# heat shock 70 kDa protein, mitochondrial precursor, putative (Tb927.6.3800), Trypanosoma brucei

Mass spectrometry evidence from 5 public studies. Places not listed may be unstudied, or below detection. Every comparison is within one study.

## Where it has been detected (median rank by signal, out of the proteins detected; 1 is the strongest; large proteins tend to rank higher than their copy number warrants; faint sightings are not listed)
bloodstream form	rank 28 of 3900 (1 study)
cultured cells	rank 39 of 3600 (3 studies, 26 to 94)

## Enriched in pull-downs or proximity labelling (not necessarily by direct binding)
TbVPS23 pull-down vs untagged control pull-down [anti-GFP pull-downs from cryomilled Trypanosoma brucei cells]: 3.4× (n=2)